Glycine max LOC100777515 (Phosphoribulokinase)

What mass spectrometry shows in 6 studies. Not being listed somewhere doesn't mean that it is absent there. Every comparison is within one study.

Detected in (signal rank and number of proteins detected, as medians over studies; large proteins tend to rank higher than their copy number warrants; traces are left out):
• leaf (Glycine max with Tetranychus urticae): rank 34 of 840 (1 study)
• leaf: rank 68 of 1800 (4 studies, 27 to 300)
• seed: rank 690 of 3500 (1 study)
• alternative protein food: rank 1200 of 4300 (1 study)